**GRPEL1, GrpE protein homolog, Sus scrofa**

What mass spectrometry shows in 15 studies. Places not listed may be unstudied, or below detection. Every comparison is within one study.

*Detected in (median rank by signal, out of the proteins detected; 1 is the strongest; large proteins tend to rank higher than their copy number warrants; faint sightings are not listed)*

  anterior pituitary cells — #930 of 6400 (1 study)
  endometrium — #1300 of 5100 (1 study)
  granulosa cells — #1200 of 4300 (1 study)
  distal colon — #1000 of 3200 (1 study)
  fermented sausage (Sus scrofa with Lactococcus lactis) — #830 of 1900 (1 study)
  oocytes — #830 of 1700 (1 study)
  liver — #1500 of 5600 (1 study)
  pancreas — #1600 of 6000 (1 study)
  sperm — #880 of 1700 (1 study)
  jejunum — #780 of 1300 (1 study)
  jejunum (Sus scrofa domesticus with Porcine epidemic diarrhea virus) — #790 of 1300 (1 study)
  proximal colon — #1400 of 3500 (1 study)
  duodenum — #1400 of 3500 (1 study)
  ileum — #1500 of 3300 (1 study)
  peripheral blood mononuclear cells — #1500 of 2800 (1 study)
  sperm — #1200 of 1800 (1 study)
  cerebral cortex — #2000 of 4600 (1 study)
  caudate nucleus — #2200 of 5100 (1 study)
  lung — #2500 of 4600 (1 study)
  cecum — #2300 of 3500 (1 study)
  lung — #3800 of 6100 (1 study)